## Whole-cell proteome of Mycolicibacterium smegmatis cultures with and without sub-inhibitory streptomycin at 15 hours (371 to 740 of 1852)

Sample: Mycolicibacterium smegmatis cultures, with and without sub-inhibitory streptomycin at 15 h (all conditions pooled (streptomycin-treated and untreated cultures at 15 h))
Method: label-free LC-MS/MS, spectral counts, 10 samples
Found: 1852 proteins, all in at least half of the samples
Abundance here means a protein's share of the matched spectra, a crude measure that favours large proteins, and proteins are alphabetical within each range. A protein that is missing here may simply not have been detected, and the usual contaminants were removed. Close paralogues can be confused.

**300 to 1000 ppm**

| Symbol | Name |
| --- | --- |
| aceE | Pyruvate dehydrogenase E1 component |
| add | adenosine deaminase |
| alc | allantoicase |
| argC | N-acetyl-gamma-glutamyl-phosphate reductase |
| argD | Acetylornithine aminotransferase |
| argF | Ornithine carbamoyltransferase |
| aroA | 3-phosphoshikimate 1-carboxyvinyltransferase |
| aroC | Chorismate synthase |
| atpF | ATP synthase subunit b |
| carA | carbamoyl-phosphate synthase, small subunit |
| carB | carbamoyl-phosphate synthase, large subunit |
| carD | RNA polymerase-binding transcription factor CarD |
| clpP | Clp protease |
| clpX | ATP-dependent Clp protease ATP-binding subunit ClpX |
| cmk | cytidylate kinase |
| coaD | Phosphopantetheine adenylyltransferase |
| cynT | Carbonic anhydrase |
| cysH | Adenosine 5'-phosphosulfate reductase |
| cysS | Cysteine--tRNA ligase |
| dapB | 4-hydroxy-tetrahydrodipicolinate reductase |
| dapE | Succinyl-diaminopimelate desuccinylase |
| ddl | D-alanine--D-alanine ligase |
| deoC | deoxyribose-phosphate aldolase |
| derI2 | D-erythrulose-4-phosphate isomerase 2 |
| dnaJ | chaperone protein DnaJ |
| dut | Deoxyuridine 5'-triphosphate nucleotidohydrolase |
| dxr | 1-deoxy-D-xylulose 5-phosphate reductoisomerase |
| eda | 2-dehydro-3-deoxyphosphogluconate aldolase/4-hydroxy-2-oxoglutarate aldolase |
| edd | phosphogluconate dehydratase |
| efp | Elongation factor P |
| esxA | ESAT-6-like protein EsxA |
| galU | UTP-glucose-1-phosphate uridylyltransferase |
| glgE | Alpha-1,4-glucan:maltose-1-phosphate maltosyltransferase |
| glmM | Phosphoglucosamine mutase |
| gpsA | NAD-dependent glycerol-3-phosphate dehydrogenase |
| gyrB | DNA gyrase subunit B |
| hemE | Uroporphyrinogen decarboxylase |
| hisC | Histidinol-phosphate aminotransferase |
| hisD | histidinol dehydrogenase |
| ilvB | acetolactate synthase, large subunit, biosynthetic type |
| ilvH | Acetolactate synthase small subunit |
| infB | translation initiation factor IF-2 |
| infC | translation initiation factor IF-3 |
| ispD | 2-C-methyl-D-erythritol 4-phosphate cytidylyltransferase |
| ispH | 4-hydroxy-3-methylbut-2-enyl diphosphate reductase |
| lexA | LexA repressor |
| ligA | DNA ligase A |
| lprG | Lipoarabinomannan carrier protein LprG |
| lysS | lysyl-tRNA synthetase |
| mabA | 3-oxoacyl-[acyl-carrier-protein] reductase MabA |
| mak | Maltokinase |
| manA | mannose-6-phosphate isomerase, class I |
| mca | Mycothiol S-conjugate amidase |
| metG | methionyl-tRNA synthetase |
| metXA | Homoserine O-acetyltransferase |
| mftD | Pre-mycofactocin synthase |
| mmpL3 | Trehalose monomycolate exporter MmpL3 |
| mmsB | 3-hydroxyisobutyrate dehydrogenase |
| mshB | 1D-myo-inositol 2-acetamido-2-deoxy-alpha-D-glucopyranoside deacetylase |
| MSMEG_0002 | 6-phosphogluconate dehydrogenase, decarboxylating |
| MSMEG_0033 | protein phosphatase 2C |
| MSMEG_0067 | CobQ/CobB/MinD/ParA nucleotide binding domain-containing protein |
| MSMEG_0071 | ESX-1 secretion-associated protein EspK |
| MSMEG_0076 | antigen MTB48 |
| MSMEG_0084 | phosphocarrier protein hpr |
| MSMEG_0095 | Putative S-adenosyl-L-methionine-dependent methyltransferase MSMEG_0095/MSMEI_0092 |
| MSMEG_0102 | putative acyl-CoA dehydrogenase |
| MSMEG_0108 | acyl-CoA dehydrogenase |
| MSMEG_0127 | Oxidoreductase, zinc-binding dehydrogenase family protein |
| MSMEG_0131 | AMP-binding enzyme, putative |
| MSMEG_0158 | formyl-coenzyme A transferase |
| MSMEG_0212 | Lyase |
| MSMEG_0224 | O-methyltransferase MdmC |
| MSMEG_0309 | aldehyde dehydrogenase family protein |
| MSMEG_0365 | DUF1023 domain-containing protein |
| MSMEG_0366 | Uncharacterized protein |
| MSMEG_0373 | 3-ketoacyl-CoA thiolase |
| MSMEG_0380 | MmpS4 protein |
| MSMEG_0386 | NAD dependent epimerase/dehydratase family protein |
| MSMEG_0400 | peptide synthetase |
| MSMEG_0402 | linear gramicidin synthetase subunit D |
| MSMEG_0445 | amidohydrolase family protein |
| MSMEG_0536 | intracellular protease, PfpI family protein |
| MSMEG_0600 | dehydrogenase |
| MSMEG_0628 | amidohydrolase family protein |
| MSMEG_0636 | SnoaL-like domain-containing protein |
| MSMEG_0645 | putative beta-1,3-glucanase |
| MSMEG_0670 | FAD dependent oxidoreductase |
| MSMEG_0690 | iron-sulfur cluster-binding protein |
| MSMEG_0692 | Molecular chaperone |
| MSMEG_0703 | Mycothiol-dependent maleylpyruvate isomerase metal-binding domain-containing protein |
| MSMEG_0768 | Rhodanese domain-containing protein |
| MSMEG_0828 | immunogenic protein MPT63 |
| MSMEG_0859 | transcriptional regulator, TetR family protein |
| MSMEG_0877 | dihydrodipicolinate synthase |
| MSMEG_0901 | DUF779 domain-containing protein |
| MSMEG_0930 | serine 3-dehydrogenase |
| MSMEG_0940 | Transmembrane protein |
| MSMEG_0948 | UPF0336 protein MSMEG_0948 |
| MSMEG_1010 | Transcriptional regulator, TetR family protein |
| MSMEG_1028 | Geranylgeranyl reductase |
| MSMEG_1046 | ABC-type molybdenum transport system, ATPase component |
| MSMEG_1047 | Nudix hydrolase |
| MSMEG_1049 | Methyltransferase, UbiE/COQ5 family protein |
| MSMEG_1060 | putative Lsr2 protein |
| MSMEG_1090 | Amidase |
| MSMEG_1108 | Hydrolase, alpha/beta fold family protein |
| MSMEG_1215 | serine/threonine-protein kinase PknE, putative |
| MSMEG_1265 | Uncharacterized protein |
| MSMEG_1334 | metallo-beta-lactamase family protein |
| MSMEG_1345 | transcription antitermination protein NusG |
| MSMEG_1383 | endonuclease IV |
| MSMEG_1387 | putative acyl-CoA dehydrogenase |
| MSMEG_1390 | Enoyl-CoA hydratase |
| MSMEG_1417 | glyoxalase family protein |
| MSMEG_1479 | Putative S-adenosyl-L-methionine-dependent methyltransferase MSMEG_1479/MSMEI_1443 |
| MSMEG_1482 | Putative S-adenosyl-L-methionine-dependent methyltransferase MSMEG_1482/MSMEI_1446 |
| MSMEG_1513 | Luciferase-like domain-containing protein |
| MSMEG_1528 | Cutinase |
| MSMEG_1544 | PduO protein |
| MSMEG_1548 | propanediol utilization: dehydratase, medium subunit |
| MSMEG_1635 | nitroreductase family protein |
| MSMEG_1680 | Fimbrial assembly protein FimA |
| MSMEG_1681 | endoribonuclease L-PSP superfamily protein |
| MSMEG_1701 | purine nucleotide phosphorylase |
| MSMEG_1804 | RNA polymerase sigma-F factor |
| MSMEG_1812 | Acetyl-/propionyl-coenzyme A carboxylase AccE5 |
| MSMEG_1822 | biotin-[acetyl-CoA-carboxylase] ligase |
| MSMEG_1824 | transcriptional regulator, LytR family protein |
| MSMEG_1930 | DEAD/DEAH box helicase |
| MSMEG_1947 | Glutaredoxin domain-containing protein |
| MSMEG_1959 | UPF0182 protein MSMEG_1959/MSMEI_1915 |
| MSMEG_1996 | N5,N10-methylenetetrahydromethanopterin reductase-related protein |
| MSMEG_2027 | Nitroreductase |
| MSMEG_2033 | Oxidoreductase, zinc-binding dehydrogenase family protein |
| MSMEG_2073 | CAIB/BAIF family protein |
| MSMEG_2079 | alcohol dehydrogenase |
| MSMEG_2081 | putative acyl-CoA dehydrogenase |
| MSMEG_2083 | inositol monophosphatase |
| MSMEG_2092 | D-aminopeptidase |
| MSMEG_2224 | acetyl-CoA C-acyltransferase |
| MSMEG_2382 | 5-carboxymethyl-2-hydroxymuconate delta-isomerase |
| MSMEG_2394 | putative cystathionine gamma-synthase |
| MSMEG_2415 | hemerythrin HHE cation binding region |
| MSMEG_2421 | OsmC-like protein |
| MSMEG_2468 | L-carnitine dehydratase/bile acid-inducible protein F |
| MSMEG_2511 | siderophore utilization protein |
| MSMEG_2528 | glycerate kinase |
| MSMEG_2641 | enoyl-CoA hydratase |
| MSMEG_2744 | thymidylate synthase |
| MSMEG_2746 | Conserved hypothetical alanine and leucine rich protein |
| MSMEG_2763 | dUTPase |
| MSMEG_2766 | DUF3710 domain-containing protein |
| MSMEG_2769 | TrkB protein |
| MSMEG_2771 | TrkA protein |
| MSMEG_2786 | Hydrolase, alpha/beta fold family protein |
| MSMEG_2900 | 2-hydroxy-6-oxo-6-phenylhexa-2,4-dienoate hydrolase |
| MSMEG_2940 | Probable transcriptional regulatory protein MSMEG_2940/MSMEI_2866 |
| MSMEG_2974 | peptidyl-prolyl cis-trans isomerase, cyclophilin-type |
| MSMEG_2983 | Secreted protein |
| MSMEG_3000 | Metallopeptidase, zinc binding |
| MSMEG_3019 | Zinc-ribbon domain-containing protein |
| MSMEG_3034 | Metallopeptidase, M24 family protein |
| MSMEG_3059 | Esterase |
| MSMEG_3072 | riboflavin biosynthesis protein ribAB |
| MSMEG_3095 | D-ribose-binding periplasmic protein |
| MSMEG_3127 | conserved protein, DUF59 |
| MSMEG_3238 | 3-mercaptopyruvate sulfurtransferase |
| MSMEG_3246 | response regulator |
| MSMEG_3255 | DoxX subfamily protein, putative |
| MSMEG_3261 | Thioesterase-like superfamily protein |
| MSMEG_3280 | polyamine-binding lipoprotein |
| MSMEG_3308 | universal stress protein family protein, putative |
| MSMEG_3309 | tryptophan synthase |
| MSMEG_3419 | Ferritin-like domain-containing protein |
| MSMEG_3422 | D-isomer specific 2-hydroxyacid dehydrogenase, NAD-binding |
| MSMEG_3430 | SAM-dependent methyltransferase |
| MSMEG_3434 | peptidyl-prolyl cis-trans isomerase, fkbp-type domain protein |
| MSMEG_3489 | SGNH hydrolase-type esterase domain-containing protein |
| MSMEG_3505 | 6-aminohexanoate-cyclic-dimer hydrolase |
| MSMEG_3513 | enhanced intracellular survival protein |
| MSMEG_3540 | Uncharacterized protein |
| MSMEG_3595 | Uncharacterized protein |
| MSMEG_3636 | ferric iron-binding periplasmic protein of ABC transporter |
| MSMEG_3645 | BFN domain-containing protein |
| MSMEG_3662 | mannose-binding lectin |
| MSMEG_3674 | PASTA domain-containing protein |
| MSMEG_3733 | Glutathione peroxidase |
| MSMEG_3741 | transcriptional regulator |
| MSMEG_3753 | Hydrolase |
| MSMEG_3764 | UPF0434 protein MSMEG_3764 |
| MSMEG_3795 | Recombinase RecA |
| MSMEG_3829 | Esterase |
| MSMEG_3839 | DNA polymerase I |
| MSMEG_4112 | cyclohexanecarboxylate-CoA ligase |
| MSMEG_4193 | phosphoglycerate mutase family protein |
| MSMEG_4240 | polyprenyl synthetase |
| MSMEG_4254 | AMP-binding enzyme |
| MSMEG_4268 | cytochrome c oxidase subunit 2 |
| MSMEG_4270 | adenosine kinase |
| MSMEG_4296 | Protease |
| MSMEG_4299 | enoyl-CoA hydratase/isomerase |
| MSMEG_4307 | GTP cyclohydrolase 1 type 2 homolog |
| MSMEG_4321 | DUF3052 domain-containing protein |
| MSMEG_4337 | beta-lactamase |
| MSMEG_4401 | phosphonoacetaldehyde hydrolase |
| MSMEG_4417 |  |
| MSMEG_4497 | PhoH family protein |
| MSMEG_4527 | ferredoxin sulfite reductase |
| MSMEG_4537 | major membrane protein I |
| MSMEG_4553 | GAF domain, putative |
| MSMEG_4631 | DUF937 domain-containing protein |
| MSMEG_4686 | putative oxidoreductase YdbC |
| MSMEG_4688 | Uncharacterized protein |
| MSMEG_4709 | enoyl-CoA hydratase |
| MSMEG_4722 | short-chain dehydrogenase |
| MSMEG_4723 | Helicase HerA-like C-terminal domain-containing protein |
| MSMEG_4753 | thioredoxin-dependent peroxiredoxin |
| MSMEG_4755 | peptidase M20 |
| MSMEG_4833 | putative acyl-CoA dehydrogenase |
| MSMEG_4906 | ThiS family protein |
| MSMEG_4907 | Mov34/MPN/PAD-1 family protein |
| MSMEG_4908 | endo-type 6-aminohexanoate oligomer hydrolase |
| MSMEG_4957 | homoserine dehydrogenase |
| MSMEG_4985 | carbonic anhydrase |
| MSMEG_4999 | bacterial extracellular solute-binding protein, family protein 5 |
| MSMEG_5006 | phosphohistidine phosphatase |
| MSMEG_5016 | conserved domain protein |
| MSMEG_5058 | ABC transporter, ATP-binding protein SugC |
| MSMEG_5061 | Bacterial extracellular solute-binding protein |
| MSMEG_5064 | malyl-CoA lyase |
| MSMEG_5073 | Putative O-methyltransferase MSMEG_5073/MSMEI_4947 |
| MSMEG_5086 | very-long-chain acyl-CoA synthetase |
| MSMEG_5114 | acyl-CoA synthase |
| MSMEG_5154 | DUF1059 domain-containing protein |
| MSMEG_5182 | 2-Nitropropane dioxygenase |
| MSMEG_5184 | alpha-methylacyl-CoA racemase, putative |
| MSMEG_5185 | enoyl-CoA hydratase PaaB |
| MSMEG_5191 | siderophore binding protein |
| MSMEG_5196 | fasciclin domain protein |
| MSMEG_5211 | aminotransferase class-III |
| MSMEG_5225 | Lipid droplet-associated protein |
| MSMEG_5250 | CalR9 protein |
| MSMEG_5342 | DUF8129 domain-containing protein |
| MSMEG_5343 | PAS domain S-box/diguanylate cyclase (GGDEF) domain-containing protein |
| MSMEG_5355 | Uncharacterized protein |
| MSMEG_5404 | propionate--CoA ligase |
| MSMEG_5414 | septum formation initiator subfamily protein, putative |
| MSMEG_5431 | ribosomal protein L25, Ctc-form |
| MSMEG_5454 | choloylglycine hydrolase, putative |
| MSMEG_5478 | hydroxypyruvate isomerase, putative |
| MSMEG_5479 | type I antifreeze protein |
| MSMEG_5485 | molybdopterin biosynthesis protein |
| MSMEG_5486 | peptidase S1 and S6, chymotrypsin/Hap |
| MSMEG_5536 | Intracellular chorismate mutase |
| MSMEG_5576 | D-mannonate oxidoreductase |
| MSMEG_5639 | enoyl-CoA hydratase |
| MSMEG_5666 | DUF2630 domain-containing protein |
| MSMEG_5704 | Uncharacterized protein |
| MSMEG_5717 | pyridoxamine 5'-phosphate oxidase family protein |
| MSMEG_5725 | PLP-dependent aminotransferases |
| MSMEG_5792 | Peroxynitrite isomerase 2 |
| MSMEG_5795 | 4-amino-4-deoxychorismate lyase |
| MSMEG_5828 | aspartyl aminopeptidase |
| MSMEG_5834 | metallo-beta-lactamase superfamily protein |
| MSMEG_5866 | alcohol dehydrogenase B |
| MSMEG_5871 | HIT family protein |
| MSMEG_5873 | Uncharacterized protein |
| MSMEG_5903 | Oxidoreductase, short chain dehydrogenase/reductase family protein |
| MSMEG_5940 | 2-keto-4-pentenoate hydratase |
| MSMEG_5943 | putative peroxisomal multifunctional enzyme type 2 |
| MSMEG_5999 | short chain dehydrogenase |
| MSMEG_6105 | cell division protein |
| MSMEG_6129 | Histidine kinase/HSP90-like ATPase domain-containing protein |
| MSMEG_6191 | translation initiation inhibitor |
| MSMEG_6192 | DUF4177 domain-containing protein |
| MSMEG_6212 | hemerythrin HHE cation binding domain subfamily protein, putative |
| MSMEG_6235 | thiopurine S-methyltransferase (tpmt) superfamily protein |
| MSMEG_6241 | ATPase associated with various cellular activities, AAA-5 |
| MSMEG_6257 | asparate kinase, monofunctional class |
| MSMEG_6282 | KanY protein |
| MSMEG_6285 | DNA polymerase III gamma/tau subunit |
| MSMEG_6289 | Trypsin |
| MSMEG_6329 | Glycolipid-binding family protein |
| MSMEG_6337 | Phosphotransferase enzyme family protein |
| MSMEG_6354 | serine esterase, cutinase family protein |
| MSMEG_6363 | cysteine desulfurase family protein |
| MSMEG_6412 | Uncharacterized protein |
| MSMEG_6425 | rhodanese-like domain protein |
| MSMEG_6458 | glutamate synthase, small subunit |
| MSMEG_6520 | orotate phosphoribosyltransferase |
| MSMEG_6524 | ABC Polyamine/Opine/Phosphonate transporter, periplasmic ligand binding protein |
| MSMEG_6579 | Haemophore haem-binding domain-containing protein |
| MSMEG_6585 | acyl-CoA dehydrogenase |
| MSMEG_6595 | secreted protein |
| MSMEG_6596 | 5,10-methylenetetrahydrofolate reductase |
| MSMEG_6602 | oxidoreductase |
| MSMEG_6616 | S-(hydroxymethyl)glutathione dehydrogenase |
| MSMEG_6630 | Uncharacterized protein MSMEG_6630 |
| MSMEG_6733 | Hydrolase, carbon-nitrogen family protein |
| MSMEG_6746 | Oxidoreductase, aldo/keto reductase family protein |
| MSMEG_6752 | endoglucanase A |
| MSMEG_6754 | MaoC like domain protein |
| MSMEG_6783 | integral membrane protein |
| MSMEG_6822 | beta-lactamase |
| MSMEG_6907 | MmcI protein |
| MSMEG_6938 | ParB-like partition proteins |
| msrB | methionine-R-sulfoxide reductase |
| nadE | glutamine-dependent NAD+ synthetase |
| nagA | N-acetylglucosamine-6-phosphate deacetylase |
| nagB | Glucosamine-6-phosphate deaminase |
| nrdE1/nrdE2 | Ribonucleoside-diphosphate reductase subunit alpha 1 |
| nusB | Transcription antitermination protein NusB |
| opcA | OpcA protein |
| pdxH | Pyridoxine/pyridoxamine 5'-phosphate oxidase |
| pheS | phenylalanyl-tRNA synthetase, alpha subunit |
| proA | Gamma-glutamyl phosphate reductase |
| pruA | 1-pyrroline-5-carboxylate dehydrogenase |
| ptsI | phosphoenolpyruvate-protein phosphotransferase |
| pup | Prokaryotic ubiquitin-like protein Pup |
| purE | phosphoribosylaminoimidazole carboxylase, catalytic subunit |
| purT | phosphoribosylglycinamide formyltransferase 2 |
| pyrG | CTP synthase |
| rbpA | RNA polymerase-binding protein RbpA |
| rimP | Ribosome maturation factor RimP |
| rmlB | dTDP-glucose 4,6-dehydratase |
| rmlD | dTDP-4-dehydrorhamnose reductase |
| rnc | Ribonuclease 3 |
| rne | Ribonuclease E |
| rnj | Ribonuclease J |
| rpe | ribulose-phosphate 3-epimerase |
| rph | Ribonuclease PH |
| rplK | Large ribosomal subunit protein uL11 |
| rplM | Large ribosomal subunit protein uL13 |
| rplO | ribosomal protein L15 |
| rplQ | Large ribosomal subunit protein bL17 |
| rplR | ribosomal protein L18 |
| rplS | Large ribosomal subunit protein bL19 |
| rplT | Large ribosomal subunit protein bL20 |
| rplU | Large ribosomal subunit protein bL21 |
| rplV | Large ribosomal subunit protein uL22 |
| rplW | Large ribosomal subunit protein uL23 |
| rplX | Large ribosomal subunit protein uL24 |
| rpoZ | DNA-directed RNA polymerase subunit omega |
| rpsC | Small ribosomal subunit protein uS3 |
| rpsF | Small ribosomal subunit protein bS6 |
| rpsM | Small ribosomal subunit protein uS13 |
| rpsO | Small ribosomal subunit protein uS15 |
| rpsQ | Small ribosomal subunit protein uS17 |
| rraA | Putative 4-hydroxy-4-methyl-2-oxoglutarate aldolase |
| secA2 | Protein translocase subunit SecA 2 |
| serS | Serine--tRNA ligase |
| sigH | ECF RNA polymerase sigma factor SigH |
| sodC | copper/zinc superoxide dismutase |
| sppA | signal peptide peptidase SppA, 67K type |
| sufD | FeS assembly protein SufD |
| thiC | thiamine biosynthesis protein ThiC |
| thiE | Thiamine-phosphate synthase |
| thiG | Thiazole synthase |
| thrS | Threonine--tRNA ligase |
| trmB | tRNA (guanine-N(7)-)-methyltransferase |
| trpA | tryptophan synthase, alpha subunit |
| trpC | Indole-3-glycerol phosphate synthase |
| trpS | tryptophanyl-tRNA synthetase |
| typA | GTP-binding protein TypA/BipA |
| tyrS | tyrosyl-tRNA synthetase |
| ung | Uracil-DNA glycosylase |
| upp | uracil phosphoribosyltransferase |
| ureC | Urease subunit alpha |
| valS | valyl-tRNA synthetase |